Fecal bile acids in female C57BL/6 mice after 14 days on 2% cholestyramine versus control diet

Young female C57BL/6 mice were fed either a control diet or a diet with 2% cholestyramine, a resin that binds bile acids in the gut and blocks their reabsorption, increasing the amount reaching the colon. Feces collected after 14 days were profiled for bile acids by reversed-phase LC-MS in negative mode.

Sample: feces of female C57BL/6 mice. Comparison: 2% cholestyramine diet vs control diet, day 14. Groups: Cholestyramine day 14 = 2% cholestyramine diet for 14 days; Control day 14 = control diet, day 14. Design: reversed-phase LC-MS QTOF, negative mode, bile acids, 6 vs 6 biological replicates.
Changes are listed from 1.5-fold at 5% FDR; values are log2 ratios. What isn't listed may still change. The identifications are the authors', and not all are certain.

Of 15 compounds tested, 5 were higher and 4 lower in “Cholestyramine day 14” than in “Control day 14”.

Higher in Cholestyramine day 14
compound	log2 fold change	same direction in	q
Chenodeoxycholic acid	+5.4	6/6	1e-07
Cholic acid	+4.8	6/6	2e-06
Tauroursodeoxycholic acid	+4.5	6/6	0.0001
Taurochenodeoxycholic acid	+4.3	6/6	2e-05
Taurocholic acid	+3.0	5/6	0.01

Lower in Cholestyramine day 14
compound	log2 fold change	same direction in	q
Ursodeoxycholic acid	-4.7	6/6	6e-07
Taurohyodeoxycholic acid	-1.9	6/6	0.01
Glycolithocholic acid	-1.4	6/6	0.003
Glycodeoxycholic acid	-1.1	6/6	0.003

Primary bile acids (cholic and chenodeoxycholic acid) and their taurine conjugates rise, while ursodeoxycholic acid and several bacterially derived or modified species fall. This fits a shift toward unmetabolized host bile acids in feces when the resin sequesters them.